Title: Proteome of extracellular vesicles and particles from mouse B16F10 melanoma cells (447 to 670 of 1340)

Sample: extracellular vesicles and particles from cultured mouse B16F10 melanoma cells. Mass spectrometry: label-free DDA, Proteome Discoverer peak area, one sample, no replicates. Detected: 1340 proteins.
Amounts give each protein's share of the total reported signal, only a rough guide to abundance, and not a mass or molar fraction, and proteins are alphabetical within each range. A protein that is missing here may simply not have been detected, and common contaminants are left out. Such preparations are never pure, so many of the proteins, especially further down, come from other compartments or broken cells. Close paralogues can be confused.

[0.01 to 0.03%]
{"Gene": "0610031J06Rik", "Usual location": ""}
{"Gene": "4732418C07Rik", "Usual location": ""}
{"Gene": "Aars1", "Usual location": "cytoplasm and nucleus"}
{"Gene": "Abcb1b", "Usual location": "cell membrane and apical cell membrane"}
{"Gene": "Abcb6", "Usual location": "cell membrane and mitochondrion"}
{"Gene": "Abcc4", "Usual location": ""}
{"Gene": "Abcc5", "Usual location": "basolateral cell membrane and Golgi"}
{"Gene": "Acp2", "Usual location": ""}
{"Gene": "Actr2", "Usual location": "cytoplasm and cytoskeleton"}
{"Gene": "Acvr1", "Usual location": "membrane"}
{"Gene": "Acvr2a", "Usual location": "cell membrane"}
{"Gene": "Adk", "Usual location": "nucleus and cytoplasm"}
{"Gene": "Aebp1", "Usual location": "secreted and cytoplasm"}
{"Gene": "Akr1a1", "Usual location": "cytoplasm and cytosol"}
{"Gene": "Akr1b10", "Usual location": ""}
{"Gene": "Aldh1l1", "Usual location": "cytoplasm and cytosol"}
{"Gene": "Aldh9a1", "Usual location": "cytoplasm and cytosol"}
{"Gene": "Ankrd46", "Usual location": "membrane"}
{"Gene": "Antxr2", "Usual location": "membrane"}
{"Gene": "Anxa11", "Usual location": "cytoplasm and melanosome"}
{"Gene": "Ap1b1", "Usual location": ""}
{"Gene": "Ap2b1", "Usual location": ""}
{"Gene": "App", "Usual location": "cell membrane and membrane"}
{"Gene": "Arpc2", "Usual location": ""}
{"Gene": "Arpc4", "Usual location": "cytoplasm and cytoskeleton"}
{"Gene": "Arrdc1", "Usual location": "cell membrane"}
{"Gene": "Arrdc3", "Usual location": "cytoplasm and cell membrane"}
{"Gene": "Atic", "Usual location": "cytoplasm and cytosol"}
{"Gene": "Atp13a3", "Usual location": "recycling endosome membrane and early endosome membrane"}
{"Gene": "Atp2b1", "Usual location": "cell membrane and basolateral cell membrane"}
{"Gene": "Atp2c1", "Usual location": ""}
{"Gene": "Atp6ap1", "Usual location": "endoplasmic reticulum and cytoplasmic vesicle"}
{"Gene": "Atp6v0a1", "Usual location": ""}
{"Gene": "Atp6v1a", "Usual location": "cytoplasm and cytosol"}
{"Gene": "Atp6v1b2", "Usual location": "apical cell membrane and melanosome"}
{"Gene": "Atp6v1e1", "Usual location": "apical cell membrane and cytoplasmic vesicle"}
{"Gene": "Atp6v1g1", "Usual location": "apical cell membrane"}
{"Gene": "Atp6v1h", "Usual location": ""}
{"Gene": "B4galt1", "Usual location": ""}
{"Gene": "Bag5", "Usual location": ""}
{"Gene": "BC023829", "Usual location": ""}
{"Gene": "Bmpr1a", "Usual location": "cell membrane and cell surface"}
{"Gene": "Cadm1", "Usual location": "cell membrane and synaptic cell membrane"}
{"Gene": "Calr", "Usual location": "endoplasmic reticulum and cytoplasm"}
{"Gene": "Canx", "Usual location": "endoplasmic reticulum and mitochondrion"}
{"Gene": "Capza2", "Usual location": ""}
{"Gene": "Cd320", "Usual location": "cell membrane"}
{"Gene": "Cd47", "Usual location": "cell membrane"}
{"Gene": "Cd97", "Usual location": ""}
{"Gene": "Cdip1", "Usual location": "late endosome membrane and lysosome"}
{"Gene": "Chic1", "Usual location": "cell membrane and cytoplasmic vesicle"}
{"Gene": "Chmp1b1", "Usual location": "cytoplasm and cytosol"}
{"Gene": "Chmp2a", "Usual location": "late endosome membrane and cytoplasm"}
{"Gene": "Chpf", "Usual location": "Golgi and cytoplasm"}
{"Gene": "Clta", "Usual location": ""}
{"Gene": "Col6a2", "Usual location": ""}
{"Gene": "Coro1a", "Usual location": "cytoplasm and cytoskeleton"}
{"Gene": "Csnk1g1", "Usual location": ""}
{"Gene": "Ctnna1", "Usual location": "cytoplasm and cytoskeleton"}
{"Gene": "Cul5", "Usual location": "nucleus"}
{"Gene": "Ddx1", "Usual location": "nucleus and cytoplasm"}
{"Gene": "Ddx17", "Usual location": "nucleus and nucleolus"}
{"Gene": "Ddx5", "Usual location": "nucleus and nucleolus"}
{"Gene": "Dhx9", "Usual location": ""}
{"Gene": "Dnm1l", "Usual location": "cytoplasm and cytosol"}
{"Gene": "Ehd4", "Usual location": "early endosome membrane and recycling endosome membrane"}
{"Gene": "Eif1", "Usual location": "cytoplasm"}
{"Gene": "Eif3a", "Usual location": "cytoplasm and cytoskeleton"}
{"Gene": "Eif3c", "Usual location": "cytoplasm"}
{"Gene": "Elob", "Usual location": "nucleus"}
{"Gene": "Emilin1", "Usual location": "secreted and extracellular space"}
{"Gene": "Epha7", "Usual location": ""}
{"Gene": "Ephb4", "Usual location": ""}
{"Gene": "Eps8", "Usual location": "cytoplasm and cell cortex"}
{"Gene": "Erbb3", "Usual location": "membrane"}
{"Gene": "Eva1a", "Usual location": ""}
{"Gene": "Eva1b", "Usual location": "membrane"}
{"Gene": "Ext1", "Usual location": "Golgi and endoplasmic reticulum"}
{"Gene": "Fabp5", "Usual location": "cytoplasm and nucleus"}
{"Gene": "Flnb", "Usual location": "cytoplasm and cell cortex"}
{"Gene": "Flot1", "Usual location": "cell membrane and endosome"}
{"Gene": "Flot2", "Usual location": ""}
{"Gene": "Fus", "Usual location": ""}
{"Gene": "Fzd7", "Usual location": "cell membrane and endosome membrane"}
{"Gene": "Galm", "Usual location": "cytoplasm"}
{"Gene": "Gars1", "Usual location": "cytoplasm and mitochondrion"}
{"Gene": "Ginm1", "Usual location": "membrane"}
{"Gene": "Gjc3", "Usual location": "cell membrane and cell junction"}
{"Gene": "Glo1", "Usual location": ""}
{"Gene": "Gm21985", "Usual location": ""}
{"Gene": "Gm6768", "Usual location": ""}
{"Gene": "Gng5", "Usual location": "cell membrane"}
{"Gene": "Hgs", "Usual location": ""}
{"Gene": "Hgsnat", "Usual location": "lysosome"}
{"Gene": "Hnrnpab", "Usual location": "nucleus and cytoplasm"}
{"Gene": "Hnrnph1", "Usual location": "nucleus and nucleoplasm"}
{"Gene": "Hspa4", "Usual location": ""}
{"Gene": "Hspb1", "Usual location": "cytoplasm and nucleus"}
{"Gene": "Hspg2", "Usual location": ""}
{"Gene": "Igf2r", "Usual location": "Golgi and endosome membrane"}
{"Gene": "Ilf2", "Usual location": "nucleus and nucleolus"}
{"Gene": "Ilk", "Usual location": "cell junction and focal adhesion"}
{"Gene": "Iqgap1", "Usual location": "cell membrane and nucleus"}
{"Gene": "Khdrbs1", "Usual location": "nucleus and cytoplasm"}
{"Gene": "Lamtor3", "Usual location": "late endosome membrane"}
{"Gene": "Lgals8", "Usual location": "cytoplasmic vesicle and cytoplasm"}
{"Gene": "Lin7c", "Usual location": "cell membrane and basolateral cell membrane"}
{"Gene": "Lnpep", "Usual location": "cell membrane and endomembrane system"}
{"Gene": "Lpl", "Usual location": "cell membrane and secreted"}
{"Gene": "Lrp10", "Usual location": "membrane and coated pit"}
{"Gene": "Lrp12", "Usual location": "membrane and coated pit"}
{"Gene": "Lrp8", "Usual location": ""}
{"Gene": "Mapre2", "Usual location": ""}
{"Gene": "Mdh1", "Usual location": "cytoplasm and cytosol"}
{"Gene": "Mgat5", "Usual location": "Golgi and perikaryon"}
{"Gene": "Mov10", "Usual location": ""}
{"Gene": "Mthfd1", "Usual location": "cytoplasm"}
{"Gene": "Mvb12b", "Usual location": "endosome and late endosome membrane"}
{"Gene": "Mvp", "Usual location": "cytoplasm and nucleus"}
{"Gene": "Mybpc3", "Usual location": ""}
{"Gene": "Myl6", "Usual location": ""}
{"Gene": "Naalad2", "Usual location": "cell membrane"}
{"Gene": "Nap1l4", "Usual location": "nucleus and cytoplasm"}
{"Gene": "Ncl", "Usual location": "nucleus and nucleolus"}
{"Gene": "Ncstn", "Usual location": "membrane and cytoplasmic vesicle membrane"}
{"Gene": "Ndfip1", "Usual location": "endosome membrane and Golgi"}
{"Gene": "Ndrg1", "Usual location": "cytoplasm and cytosol"}
{"Gene": "Nedd4l", "Usual location": ""}
{"Gene": "Neo1", "Usual location": ""}
{"Gene": "Notch2", "Usual location": "cell membrane and nucleus"}
{"Gene": "Npdc1", "Usual location": ""}
{"Gene": "Npm1", "Usual location": ""}
{"Gene": "Nrp1", "Usual location": "mitochondrion and cell membrane"}
{"Gene": "Nus1", "Usual location": "endoplasmic reticulum"}
{"Gene": "Ola1", "Usual location": "cytoplasm and nucleus"}
{"Gene": "P2rx4", "Usual location": ""}
{"Gene": "Pafah1b1", "Usual location": "cytoplasm and cytoskeleton"}
{"Gene": "Pcolce", "Usual location": "secreted"}
{"Gene": "Pebp1", "Usual location": "cytoplasm"}
{"Gene": "Pgm1", "Usual location": "cytoplasm"}
{"Gene": "Pld1", "Usual location": ""}
{"Gene": "Plscr3", "Usual location": "mitochondrion and nucleus"}
{"Gene": "Ppid", "Usual location": "cytoplasm and nucleus"}
{"Gene": "Ppp1ca", "Usual location": "cytoplasm and nucleus"}
{"Gene": "Ppp1cc", "Usual location": ""}
{"Gene": "Ppp2r1a", "Usual location": "cytoplasm and nucleus"}
{"Gene": "Prdx2", "Usual location": "cytoplasm"}
{"Gene": "Psat1", "Usual location": ""}
{"Gene": "Psmc2", "Usual location": "cytoplasm"}
{"Gene": "Psmc3", "Usual location": "cytoplasm and nucleus"}
{"Gene": "Psmc4", "Usual location": "cytoplasm and nucleus"}
{"Gene": "Psmc5", "Usual location": "cytoplasm and nucleus"}
{"Gene": "Psmc6", "Usual location": "cytoplasm and nucleus"}
{"Gene": "Psmd12", "Usual location": ""}
{"Gene": "Psmd3", "Usual location": ""}
{"Gene": "Psmd7", "Usual location": ""}
{"Gene": "Ptges3", "Usual location": "cytoplasm"}
{"Gene": "Ptpn11", "Usual location": "cytoplasm"}
{"Gene": "Ptpra", "Usual location": ""}
{"Gene": "Ptprj", "Usual location": ""}
{"Gene": "Rab22a", "Usual location": "endosome membrane and cell membrane"}
{"Gene": "Rab9a", "Usual location": "cell membrane and endoplasmic reticulum"}
{"Gene": "Rack1", "Usual location": "cell membrane and cytoplasm"}
{"Gene": "Rhoj", "Usual location": "cell membrane"}
{"Gene": "Rp2", "Usual location": "cell membrane and cell projection"}
{"Gene": "Rpl13", "Usual location": "cytoplasm"}
{"Gene": "Rpl17", "Usual location": "cytoplasm"}
{"Gene": "Rpl18a", "Usual location": "cytoplasm"}
{"Gene": "Rpl19", "Usual location": ""}
{"Gene": "Rpl21", "Usual location": "cytoplasm and cytosol"}
{"Gene": "Rpl26", "Usual location": "cytoplasm"}
{"Gene": "Rpl27", "Usual location": "cytoplasm and cytosol"}
{"Gene": "Rpl32", "Usual location": "cytoplasm"}
{"Gene": "Rpl34", "Usual location": "cytoplasm and cytosol"}
{"Gene": "Rpl8", "Usual location": "cytoplasm"}
{"Gene": "Rpl9", "Usual location": "cytoplasm"}
{"Gene": "Rplp2", "Usual location": ""}
{"Gene": "Rps15a", "Usual location": ""}
{"Gene": "Rps24", "Usual location": "cytoplasm and nucleus"}
{"Gene": "Rps26", "Usual location": "cytoplasm and cytosol"}
{"Gene": "Rps5", "Usual location": "cytoplasm and nucleus"}
{"Gene": "Scamp1", "Usual location": ""}
{"Gene": "Scamp3", "Usual location": ""}
{"Gene": "Scpep1", "Usual location": "secreted"}
{"Gene": "Sdc1", "Usual location": "membrane and secreted"}
{"Gene": "Sema3b", "Usual location": "secreted"}
{"Gene": "Sept2", "Usual location": ""}
{"Gene": "Sfpq", "Usual location": "nucleus and cytoplasm"}
{"Gene": "Slc12a2", "Usual location": ""}
{"Gene": "Slc12a4", "Usual location": "cell membrane"}
{"Gene": "Slc16a3", "Usual location": "cell membrane and basolateral cell membrane"}
{"Gene": "Slc20a2", "Usual location": "cell membrane and apical cell membrane"}
{"Gene": "Slc39a10", "Usual location": "cell membrane and apical cell membrane"}
{"Gene": "Slc4a2", "Usual location": ""}
{"Gene": "Slc7a11", "Usual location": ""}
{"Gene": "Slc7a5", "Usual location": "apical cell membrane and cell membrane"}
{"Gene": "Snap23", "Usual location": "cell membrane and synapse"}
{"Gene": "Snx12", "Usual location": ""}
{"Gene": "Sppl2b", "Usual location": "cell membrane and Golgi"}
{"Gene": "Stam2", "Usual location": "cytoplasm and early endosome membrane"}
{"Gene": "Stip1", "Usual location": "cytoplasm and nucleus"}
{"Gene": "Stom", "Usual location": "cell membrane and cytoplasm"}
{"Gene": "Tceb1", "Usual location": ""}
{"Gene": "Tgfbr1", "Usual location": ""}
{"Gene": "Tgfbr2", "Usual location": "cell membrane and membrane raft"}
{"Gene": "Tmed10", "Usual location": "endoplasmic reticulum and Golgi"}
{"Gene": "Tmed4", "Usual location": ""}
{"Gene": "Tmem30a", "Usual location": ""}
{"Gene": "Tnfrsf10b", "Usual location": "membrane"}
{"Gene": "Tpp1", "Usual location": "lysosome and melanosome"}
{"Gene": "Tpt1", "Usual location": "cytoplasm"}
{"Gene": "Tspan6", "Usual location": ""}
{"Gene": "Tspan7", "Usual location": ""}
{"Gene": "Ttyh3", "Usual location": "cell membrane"}
{"Gene": "Ube2v1", "Usual location": "nucleus"}
{"Gene": "Ubtd1", "Usual location": ""}
{"Gene": "Usp5", "Usual location": ""}
{"Gene": "Vcp", "Usual location": "cytoplasm and cytosol"}
{"Gene": "Vps25", "Usual location": "cytoplasm and endosome membrane"}
{"Gene": "Vps35", "Usual location": "cytoplasm and membrane"}
{"Gene": "Vps37c", "Usual location": "late endosome membrane"}
{"Gene": "Xpnpep1", "Usual location": "cytoplasm and cytosol"}
{"Gene": "Ybx1", "Usual location": "cytoplasm and nucleus"}
{"Gene": "Zdhhc20", "Usual location": "Golgi and cell membrane"}